## Candida albicans PTC5 (Type 2C protein phosphatase) [Q5A388]

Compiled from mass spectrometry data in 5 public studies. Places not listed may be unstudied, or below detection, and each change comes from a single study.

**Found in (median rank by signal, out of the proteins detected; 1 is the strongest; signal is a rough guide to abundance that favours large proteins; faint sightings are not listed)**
cultured cells [#2100 of 3600 (3 studies, 1200 to 2200)]
bone marrow-derived macrophages (Mus musculus with Candida albicans) [#3900 of 9300 (1 study)]

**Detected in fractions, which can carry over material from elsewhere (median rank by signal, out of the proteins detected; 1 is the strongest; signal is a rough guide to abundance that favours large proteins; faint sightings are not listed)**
cultured cells, mitochondria [#510 of 2000 (1 study)]